Uncharacterized protein (PF3D7_0703300) in Plasmodium falciparum

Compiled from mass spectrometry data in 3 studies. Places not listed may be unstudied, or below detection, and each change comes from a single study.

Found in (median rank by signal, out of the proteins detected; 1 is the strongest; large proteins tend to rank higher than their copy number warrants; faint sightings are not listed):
- asexual blood stage (Plasmodium falciparum with Homo sapiens) [rank 1900 of 5900 (1 study)]
- cultured cells [rank 1900 of 3800 (2 studies, 1700 to 2000)]
- gametocytes [rank 2100 of 4300 (1 study)]